**TXNDC5 (Thioredoxin domain-containing protein 5), Homo sapiens [Q8NBS9] (entries 1 to 276 of 1381)**

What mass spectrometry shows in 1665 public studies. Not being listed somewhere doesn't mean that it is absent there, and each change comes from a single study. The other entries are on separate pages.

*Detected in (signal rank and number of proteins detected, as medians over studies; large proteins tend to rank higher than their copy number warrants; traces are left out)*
• bone marrow plasma cells  #9 of 4900 (2 studies, 2 to 16)
• blood outgrowth endothelial cells  #20 of 8300 (1 study)
• MM.1S cells  #21 of 5600 (8 studies, middle half 12 to 43)
• liver endothelial cells  #29 of 8400 (1 study)
• NCI-H929 cells  #33 of 8500 (1 study)
• cardiac endothelial cells  #33 of 8400 (1 study)
• OPM-2 cells  #33 of 8100 (1 study)
• HUVEC  #29 of 6000 (7 studies, 20 to 120)
• brain microvascular endothelial cells  #28 of 4900 (5 studies, 24 to 91)
• lung endothelial cells  #38 of 8500 (1 study)
• iPSC-derived podocytes  #25 of 3400 (1 study)
• aortic endothelial cells  #36 of 6100 (2 studies, 25 to 47)
• AMO-1 cells  #30 of 3900 (2 studies, 13 to 47)
• umbilical vein endothelial cells  #32 of 4100 (6 studies, 19 to 220)
• kidney endothelial cells  #46 of 8500 (1 study)
• coronary artery endothelial cells  #32 of 3900 (4 studies, 10 to 150)
• KMS-34 cells  #39 of 4700 (1 study)
• brain endothelial cells  #54 of 8500 (1 study)
• dermal lymphatic endothelial cells  #40 of 4600 (1 study)
• RPMI-8226 cells  #41 of 4900 (3 studies, 16 to 46)
• iPSC-derived endothelial cells  #52 of 6700 (1 study)
• lung microvascular endothelial cells  #43 of 4600 (1 study)
• endothelial colony forming cells  #64 of 8300 (1 study)
• liver sinusoidal endothelial cells  #66 of 6800 (1 study)
• cultured cancer cells  #74 of 8300 (1 study)
• aortic smooth muscle cells  #62 of 5300 (1 study)
• LP-1 cells  #79 of 8100 (1 study)
• prostate cancer organoids  #79 of 7100 (1 study)
• JJN-3 cells  #88 of 8400 (1 study)
• ECRF24 cells  #62 of 3300 (1 study)
• testicular peritubular cells  #62 of 2600 (2 studies, 56 to 67)
• DKFZ-BT66 cells  #95 of 5700 (1 study)
• hepatic stellate cells  #100 of 6400 (1 study)
• cultured adipocytes  #100 of 6000 (1 study)
• OV231 cells  #120 of 7200 (1 study)
• granulosa cells  #88 of 4000 (4 studies, 83 to 230)
• IMR-90 cells  #120 of 7500 (1 study)
• hTERT-BJ-5ta fibroblasts  #69 of 2300 (1 study)
• colon mucosa  #88 of 3700 (4 studies, 78 to 200)
• VL-17A cells  #120 of 6100 (1 study)
• astrocytes (Homo sapiens with Human immunodeficiency virus 1 with Severe acute respiratory syndrome coronavirus 2)  #110 of 5600 (1 study)
• ascending colon  #73 of 2300 (1 study)
• DAOY cells  #120 of 5900 (2 studies, 91 to 150)
• astrocytes (Homo sapiens with Severe acute respiratory syndrome coronavirus 2)  #120 of 5600 (1 study)
• distal colon  #65 of 1600 (1 study)
• BeWo b30 cells  #100 of 4000 (1 study)
• HepG2 cells  #130 of 5800 (21 studies, middle half 86 to 180)
• DKFZ-BT40 cells  #130 of 5600 (1 study)
• pericytes (Homo sapiens with Severe acute respiratory syndrome coronavirus 2)  #140 of 6500 (1 study)
• fibroblasts  #140 of 5700 (6 studies, 89 to 740)
• mature scar  #70 of 1400 (1 study)
• SD-1 cells  #140 of 5700 (1 study)
• bone marrow mesenchymal stromal cells  #130 of 4800 (2 studies, 130 to 140)
• proximal colon  #77 of 1600 (1 study)
• NCH82 cells  #100 of 2600 (1 study)
• pericytes (Homo sapiens with Human immunodeficiency virus 1 with Severe acute respiratory syndrome coronavirus 2)  #160 of 6500 (1 study)
• Huh7 cells (Homo sapiens with Severe acute respiratory syndrome coronavirus 2)  #160 of 5900 (2 studies, 110 to 200)
• AGS cells  #150 of 5300 (3 studies, 120 to 180)
• duodenum  #76 of 1300 (2 studies, 37 to 110)
• OMM2.3 cells  #120 of 3300 (1 study)
• nasal mucosa  #100 of 2400 (2 studies, 68 to 140)
• Huh7 cells (Homo sapiens with Dengue virus)  #89 of 1800 (1 study)
• valve interstitial cells  #180 of 7600 (1 study)
• Huh7 cells (Homo sapiens with SARS coronavirus)  #170 of 6500 (1 study)
• SaOS-2 cells  #160 of 5400 (2 studies, 130 to 180)
• internal thoracic artery endothelial cells  #120 of 3000 (1 study)
• H1975 cells  #120 of 3000 (1 study)
• dermal fibroblasts  #160 of 5300 (10 studies, middle half 110 to 220)
• SK-N-SH cells  #130 of 3300 (1 study)
• KGN cells  #150 of 4100 (3 studies, 110 to 310)
• MM6 cells  #180 of 5900 (1 study)
• colon  #150 of 4300 (9 studies, middle half 120 to 180)
• choroid plexus organoids  #190 of 6300 (1 study)
• lentoid bodies  #220 of 8700 (1 study)
• WM239A cells  #200 of 7200 (1 study)
• metastatic tumor  #110 of 2100 (1 study)
• dental pulp stem cells  #160 of 4400 (1 study)
• cardiac fibroblasts  #140 of 3200 (2 studies, 130 to 150)
• pelvis  #180 of 5400 (1 study)
• skin fibroblasts  #160 of 3900 (10 studies, middle half 140 to 190)
• placenta barrier model  #210 of 7000 (1 study)
• RMG-1 cells  #130 of 2500 (1 study)
• mammary epithelial and breast cancer cell lines  #170 of 4300 (1 study)
• Hs 578T cells  #190 of 5600 (2 studies, 160 to 230)
• cholangiocytes  #220 of 7500 (1 study)
• colorectal tumor  #160 of 4000 (5 studies, 100 to 300)
• Expi293F cells  #150 of 3400 (1 study)
• HMC3 cells  #240 of 8100 (2 studies, 65 to 410)
• colorectal adenoma  #190 of 5200 (2 studies, 170 to 210)
• Mono-Mac-6 cells  #210 of 6000 (1 study)
• UT-7 cells  #200 of 5900 (1 study)
• synovial fibroblasts  #120 of 2200 (3 studies, 120 to 210)
• dermal microvascular endothelial cells  #220 of 6700 (2 studies, 140 to 300)
• H1792 cells  #150 of 2900 (1 study)
• bone marrow stromal cells  #150 of 2800 (2 studies, 65 to 230)
• olfactory neuroepithelial cells  #150 of 2900 (1 study)
• induced hepatocytes  #210 of 5900 (1 study)
• SK-N-SH cells (Homo sapiens with Japanese encephalitis virus)  #160 of 3200 (1 study)
• OMM2.5 cells  #160 of 3400 (1 study)
• BJ-5ta cells  #230 of 6400 (1 study)
• MKL-1 cells (Homo sapiens with Merkel cell polyomavirus)  #180 of 3900 (1 study)
• KG-1 cells  #230 of 6000 (1 study)
• HFF-1 cells (Homo sapiens with Monkeypox virus)  #160 of 3000 (1 study)
• pancreatic stroma  #130 of 2000 (1 study)
• cancer-associated fibroblasts  #240 of 6700 (2 studies, 220 to 270)
• cytotrophoblast progenitor cells  #160 of 2900 (1 study)
• vertebra  #220 of 5700 (1 study)
• mesenchymal stem cells  #200 of 4800 (4 studies, 100 to 360)
• N/TERT-1 keratinocytes  #250 of 6900 (1 study)
• DU145 cells  #240 of 6200 (2 studies, 190 to 280)
• PANC-1 and stellate cell co-culture  #140 of 2200 (1 study)
• endometrial stromal cells  #110 of 1300 (1 study)
• pelvis bone marrow  #230 of 5500 (1 study)
• OV81.2 cells  #260 of 7200 (1 study)
• HepAD38 cells  #210 of 4400 (1 study)
• epithelial cells  #170 of 2900 (1 study)
• NCI-H2030 cells  #240 of 5600 (2 studies, 210 to 270)
• pancreatic tumor  #230 of 5100 (4 studies, 190 to 270)
• SK-N-SH cells (Homo sapiens with West Nile virus)  #180 of 3200 (1 study)
• MDA-MB-415 cells  #200 of 4000 (1 study)
• HK-2 cells  #220 of 4600 (2 studies, 150 to 290)
• HFF-1 cells (Homo sapiens with Human betaherpesvirus 5)  #230 of 5100 (1 study)
• HFF-1 cells  #220 of 4700 (4 studies, 170 to 420)
• EBC-1 cells  #230 of 5000 (2 studies, 63 to 390)
• mesangial cells  #270 of 6800 (1 study)
• ME-1 cells  #250 of 5800 (1 study)
• articular chondrocytes  #210 of 4000 (2 studies, 150 to 260)
• SW48 cells  #190 of 3400 (1 study)
• skull  #210 of 4200 (2 studies, 180 to 250)
• LS180 cells  #350 of 11000 (1 study)
• gingival epithelial cells  #110 of 1100 (1 study)
• H4 cells  #240 of 5100 (1 study)
• ARPE-19 cells  #270 of 6600 (2 studies, 200 to 350)
• enteroids  #270 of 6300 (1 study)
• SK-N-SH cells (Homo sapiens with Severe acute respiratory syndrome coronavirus 2)  #230 of 4600 (1 study)
• Tig120 fibroblasts  #200 of 3500 (1 study)
• Hs68 cells  #120 of 1200 (1 study)
• RD cells  #300 of 7700 (2 studies, 280 to 310)
• EGI-1 cells  #260 of 5800 (1 study)
• bone marrow mesenchymal stem cells  #220 of 4000 (3 studies, 100 to 480)
• PEO1 cells  #270 of 6300 (1 study)
• HK-2 cells (Homo sapiens with Severe acute respiratory syndrome coronavirus 2)  #230 of 4300 (1 study)
• coronary artery smooth muscle cells  #210 of 3600 (2 studies, 160 to 250)
• myoblasts (Homo sapiens with Zika virus)  #200 of 3300 (1 study)
• UPMM3 cells  #200 of 3200 (1 study)
• UPMM2 cells  #190 of 3000 (1 study)
• endothelial cells  #180 of 2700 (2 studies, 96 to 260)
• Huh7 cells (Homo sapiens with Poliovirus)  #150 of 1800 (1 study)
• kidney tubular epithelial cells  #340 of 9200 (1 study)
• MCF7 and T47D cells  #300 of 7400 (1 study)
• ileum  #210 of 3500 (1 study)
• EA.hy926 cells  #320 of 7900 (2 studies, 220 to 410)
• colon cancer cells  #280 of 6100 (1 study)
• U251 cells  #260 of 5400 (3 studies, 110 to 290)
• HFFF-TERT fibroblasts (Homo sapiens with Human betaherpesvirus 5)  #300 of 7000 (2 studies, 270 to 330)
• WPMY-1 cells  #200 of 3100 (1 study)
• PLB-985 cells  #280 of 5900 (1 study)
• transplanted colon organoids  #250 of 4700 (1 study)
• U1 cells (Homo sapiens with Human immunodeficiency virus 1)  #290 of 6400 (1 study)
• H1299 cells  #310 of 7300 (3 studies, 170 to 390)
• HSMM-C3 cells  #240 of 4100 (1 study)
• PL-21 cells  #280 of 5700 (1 study)
• HPNE cells  #260 of 4900 (1 study)
• vertebra bone marrow  #270 of 5400 (1 study)
• T-ALL cells  #260 of 4800 (2 studies, 150 to 360)
• SET-2 cells  #290 of 5900 (1 study)
• SNU-387 cells  #300 of 6300 (2 studies, 190 to 410)
• HCA2 fibroblasts  #170 of 2000 (1 study)
• 2-cell embryo  #300 of 6100 (1 study)
• MDA-MB-435 cells  #170 of 2000 (1 study)
• alveolar type 2 epithelial cells  #200 of 2600 (1 study)
• germinal vesicle oocytes  #300 of 6000 (1 study)
• KURAMOCHI cells  #280 of 5100 (1 study)
• MRC-5 cells (Homo sapiens with Simian adenovirus Y25 with Severe acute respiratory syndrome coronavirus 2)  #300 of 5900 (1 study)
• SK-MEL-28 cells  #320 of 7000 (2 studies, 300 to 350)
• temporal artery  #250 of 4200 (1 study)
• OVCAR-8 cells  #300 of 6000 (3 studies, 160 to 440)
• foreskin fibroblasts  #210 of 3000 (3 studies, 120 to 410)
• lung tumor  #270 of 4700 (5 studies, 81 to 320)
• placental villi  #220 of 3200 (1 study)
• 92-1 cells  #210 of 2900 (1 study)
• IGROV1 cells  #280 of 5200 (1 study)
• MFM223 and MDA-MB-231 cells  #320 of 6900 (1 study)
• HT-1080 cells  #280 of 5000 (5 studies, 190 to 460)
• peripheral blood leukocytes  #250 of 4100 (1 study)
• 293T cells (Homo sapiens with Severe acute respiratory syndrome coronavirus 2)  #340 of 7600 (1 study)
• HT-29 cells  #340 of 7100 (6 studies, 200 to 930)
• MEL202 R625G-DEG cells  #350 of 7900 (1 study)
• Ramos cells  #300 of 5500 (4 studies, 160 to 620)
• ovarian tumor  #340 of 7300 (3 studies, 230 to 490)
• HGEK-16 gingival keratinocytes (Homo sapiens with Aggregatibacter aphrophilus with Aggregatibacter actinomycetemcomitans)  #230 of 3300 (1 study)
• SF188 cells  #210 of 2800 (1 study)
• AML blasts  #310 of 5800 (2 studies, 170 to 440)
• OECM-1 cells  #330 of 6700 (1 study)
• pericytes  #330 of 6500 (1 study)
• LS1034 cells  #360 of 7900 (1 study)
• H1944 cells  #210 of 2700 (1 study)
• UPMD2 cells  #230 of 3200 (1 study)
• placental villi (Homo sapiens with Zika virus)  #230 of 3200 (1 study)
• WI-38 cells  #210 of 2500 (1 study)
• MIA PaCa-2 cells  #300 of 5100 (13 studies, middle half 230 to 510)
• OSU-CLL cells  #120 of 840 (1 study)
• pancreatic duct-like organoids  #300 of 5200 (2 studies, 260 to 340)
• LX-2 cells  #350 of 7300 (2 studies, 250 to 460)
• head and neck squamous cell carcinoma tumor  #400 of 9200 (1 study)
• SW1463 cells  #390 of 8600 (1 study)
• SUM159PT cells  #310 of 5600 (6 studies, 140 to 740)
• SCaBER cells  #310 of 5400 (1 study)
• astrocytes  #270 of 4000 (3 studies, 140 to 330)
• myoblasts  #220 of 2700 (2 studies, 180 to 260)
• tonsil  #250 of 3600 (2 studies, 160 to 350)
• primary hepatocytes  #300 of 4900 (3 studies, 260 to 370)
• HGEK-16 gingival keratinocytes (Homo sapiens with Aggregatibacter aphrophilus)  #240 of 3300 (1 study)
• tumor pericytes  #320 of 5600 (1 study)
• BPH1 cells  #170 of 1600 (1 study)
• HUVEC-CS cells  #330 of 5900 (1 study)
• Huh7 cells  #350 of 6500 (14 studies, middle half 230 to 440)
• brown adipocytes  #240 of 3100 (1 study)
• Kasumi-1 cells  #290 of 4500 (3 studies, 260 to 320)
• colon submucosa/wall  #240 of 3000 (1 study)
• RCC4 cells  #340 of 6300 (1 study)
• metastatic pancreatic ductal adenocarcinoma tumor  #360 of 7000 (1 study)
• Hep3B2.1-7 cells  #350 of 6600 (1 study)
• SK-MEL-147 cells  #380 of 8000 (1 study)
• iPSC-derived astrocytes  #350 of 6800 (4 studies, 61 to 520)
• SK-BR-3 cells  #320 of 5600 (3 studies, 170 to 640)
• LS174T cells  #300 of 4700 (2 studies, 240 to 360)
• PC-3 cells  #330 of 5800 (10 studies, middle half 300 to 390)
• BT-20 cells  #340 of 6000 (2 studies, 270 to 400)
• Huh7 cells (Homo sapiens with MERS coronavirus)  #360 of 6900 (1 study)
• 1321N1 cells  #450 of 11000 (1 study)
• CuFi-5 cells  #260 of 3700 (1 study)
• glioblastoma stem cells  #240 of 2900 (2 studies, 210 to 270)
• exocrine pancreas  #340 of 5800 (2 studies, 220 to 460)
• Caki-1 cells  #210 of 2200 (3 studies, 150 to 300)
• medulla-derived Silk-Ovarioids  #110 of 580 (1 study)
• colorectal cancer organoids  #300 of 4600 (4 studies, 260 to 400)
• ML-2 cells  #340 of 5800 (1 study)
• bladder cancer cell lines  #310 of 4900 (1 study)
• pancreatic stellate cells  #230 of 2600 (2 studies, 82 to 380)
• Huh7 xenograft tumor (Homo sapiens with Mus musculus)  #300 of 4400 (1 study)
• SK-MEL-239 cells  #310 of 4700 (1 study)
• fibroblasts (Homo sapiens with human cytomegalovirus)  #370 of 6600 (1 study)
• Ishikawa cells  #330 of 5400 (2 studies, 180 to 480)
• NB4 cells  #320 of 4900 (2 studies, 160 to 480)
• synovial membrane  #380 of 7000 (1 study)
• Burkitt lymphoma tumor  #320 of 4900 (1 study)
• neuroepithelial stem cells  #260 of 3200 (1 study)
• bone marrow mesenchymal progenitor cells  #270 of 3500 (1 study)
• triple-negative breast cancer cells  #220 of 2300 (1 study)
• pancreatic cancer cells  #370 of 6300 (3 studies, 340 to 1400)
• RPE1 cells  #260 of 3000 (5 studies, 130 to 300)
• cartilage chondrocytes  #260 of 3100 (1 study)
• C3A cells  #280 of 3400 (1 study)
• SU-DIPGXIII cells  #240 of 2600 (1 study)
• T-REx-293 cells  #400 of 7100 (2 studies, 390 to 400)
• OVCAR-3 cells  #410 of 7300 (3 studies, 380 to 480)
• HGEK-16 gingival keratinocytes (Homo sapiens with Aggregatibacter actinomycetemcomitans)  #270 of 3300 (1 study)
• H226 cells  #270 of 3100 (1 study)
• intestinal epithelial cell monolayers  #350 of 5500 (1 study)
• SeAx cells  #280 of 3500 (1 study)
• Caki-2 cells  #220 of 2100 (2 studies, 200 to 240)
• diffuse intrinsic pontine glioma cells  #240 of 2600 (1 study)
• hTERT RPE-1 cells  #400 of 7100 (3 studies, 280 to 640)
• adrenal gland  #380 of 6300 (3 studies, 360 to 460)
• HEL92.1.7 cells  #370 of 5800 (1 study)
• JHOC-5 cells  #400 of 6900 (2 studies, 380 to 420)
• SKM-1 cells  #370 of 6000 (1 study)
• NT2 cells  #380 of 6100 (2 studies, 370 to 390)
• EOL-1 cells  #370 of 5900 (1 study)
• A2780 cells  #380 of 6100 (4 studies, 240 to 450)
• SKOV3-IP1 cells  #390 of 6300 (1 study)
• meibomian gland carcinoma cells  #300 of 3800 (1 study)
• GP2d cells  #380 of 6200 (1 study)
• Calu-3 cells  #420 of 7400 (2 studies, 180 to 660)
• oral squamous cell carcinoma  #330 of 4600 (1 study)